## POU3F4 – POU domain, class 3, transcription factor 4, Homo sapiens

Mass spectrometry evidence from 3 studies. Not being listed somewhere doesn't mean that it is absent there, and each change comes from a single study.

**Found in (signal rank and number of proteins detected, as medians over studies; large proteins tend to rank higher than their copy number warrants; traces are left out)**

osteosarcoma cells	rank 4200 of 7100 (1 study)
telencephalic organoids	rank 3900 of 5900 (1 study)
T-REx-293 cells	rank 5900 of 8900 (1 study)